## Candida albicans Mediator of RNA polymerase II transcription subunit 31 (SOH1)

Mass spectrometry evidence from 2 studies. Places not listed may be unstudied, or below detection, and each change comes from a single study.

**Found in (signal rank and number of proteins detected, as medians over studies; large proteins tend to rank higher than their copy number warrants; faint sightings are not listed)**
- cultured cells; no. 2300 of 4600 (1 study)

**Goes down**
- Candida albicans SC5314 cells | YNB-NAG vs YNB minimal medium | 3× (n=4)
- Candida albicans SC5314 cells | Lee medium vs YNB minimal medium | 2.6× (n=4)
- Candida albicans SC5314 cells | Spider medium vs YNB minimal medium | 3.1× (n=4)